## Sus scrofa CDK17, Cyclin dependent kinase 17 [A0A5G2RNH1]

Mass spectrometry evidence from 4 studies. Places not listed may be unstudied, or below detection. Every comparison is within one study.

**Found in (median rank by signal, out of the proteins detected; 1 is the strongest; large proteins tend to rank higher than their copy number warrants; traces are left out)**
* caudate nucleus — no. 1400 of 5100 (1 study)
* anterior pituitary cells — no. 2800 of 6400 (1 study)
* pancreatic ductal organoids — no. 3400 of 8300 (1 study)
* lung — no. 3900 of 6100 (1 study)